== GART, Trifunctional purine biosynthetic protein adenosine-3 in Sus scrofa [I3LP37] ==

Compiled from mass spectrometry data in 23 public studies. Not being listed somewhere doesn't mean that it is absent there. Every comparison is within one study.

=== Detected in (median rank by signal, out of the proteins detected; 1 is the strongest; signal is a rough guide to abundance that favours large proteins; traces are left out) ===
  IPEC-J2 cells | no. 200 of 2000 (1 study)
  IPEC-J2 cells (Sus scrofa with Salmonella enterica) | no. 400 of 2100 (1 study)
  caudate nucleus | no. 910 of 5100 (1 study)
  liver | no. 790 of 3700 (2 studies, 570 to 1000)
  pancreas | no. 1100 of 6500 (2 studies, 890 to 1300)
  granulosa cells | no. 1000 of 3700 (2 studies, 610 to 1400)
  anterior pituitary cells | no. 1300 of 6400 (1 study)
  pancreatic ductal organoids | no. 1500 of 8300 (1 study)
  jejunum (Sus scrofa domesticus with Porcine epidemic diarrhea virus) | no. 690 of 1300 (1 study)
  peripheral blood mononuclear cells | no. 1100 of 2800 (1 study)
  left atrium | no. 1600 of 5200 (1 study)
  left ventricle | no. 1700 of 5000 (1 study)
  right ventricle | no. 1700 of 5000 (1 study)
  jejunum | no. 880 of 1300 (1 study)
  airway leukocytes | no. 1200 of 2400 (1 study)
  right atrium | no. 1800 of 5200 (1 study)
  endometrium | no. 1900 of 5100 (1 study)
  ileum | no. 1600 of 3300 (1 study)
  kidney | no. 1800 of 3300 (1 study)
  stomach fundus | no. 1500 of 2400 (1 study)
  duodenum | no. 1900 of 3500 (1 study)
  stomach pylorus | no. 2100 of 3000 (1 study)
  lung | no. 2600 of 4600 (1 study)
  lung lower lobe | no. 2200 of 3200 (1 study)
  proximal colon | no. 2300 of 3500 (1 study)
  heart left ventricle | no. 2400 of 3500 (1 study)
  lung | no. 3200 of 6100 (1 study)
  cerebral cortex | no. 2900 of 4600 (1 study)
  longissimus dorsi muscle | no. 3400 of 5100 (1 study)

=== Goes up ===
  Duchenne muscular dystrophy model (DMD exon 52 deletion) vs wild type — skeletal muscle (tibialis cranialis) of 3.5-month-old pigs — 1.7× (n=3)